## Felis catus TUBB2A, Tubulin beta chain

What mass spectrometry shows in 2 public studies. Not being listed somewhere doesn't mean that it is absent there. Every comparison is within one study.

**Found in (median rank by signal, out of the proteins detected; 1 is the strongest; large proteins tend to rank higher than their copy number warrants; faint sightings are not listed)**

- connective tissue | #99 of 1800 (1 study)
- oocytes | #160 of 3200 (1 study)
- skeletal muscle | #440 of 2100 (1 study)